RCN1 – Reticulocalbin 1, Equus caballus

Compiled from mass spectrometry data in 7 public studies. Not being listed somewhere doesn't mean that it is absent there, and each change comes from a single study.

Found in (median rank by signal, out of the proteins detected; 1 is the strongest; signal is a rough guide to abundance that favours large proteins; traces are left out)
  myofibroblasts  rank 340 of 3200 (1 study)
  superficial digital flexor tendon  rank 1100 of 4600 (1 study)
  common digital extensor tendon  rank 1000 of 3800 (1 study)
  endometrium  rank 760 of 2000 (1 study)
  deep digital flexor tendon  rank 1100 of 3900 (1 study)
  right atrium  rank 1300 of 3900 (2 studies, 1200 to 1400)
  right ventricle  rank 1500 of 4600 (1 study)
  left atrium  rank 1200 of 3100 (3 studies, 820 to 1400)
  left ventricle  rank 1600 of 4500 (1 study)
  articular cartilage  rank 2000 of 3000 (1 study)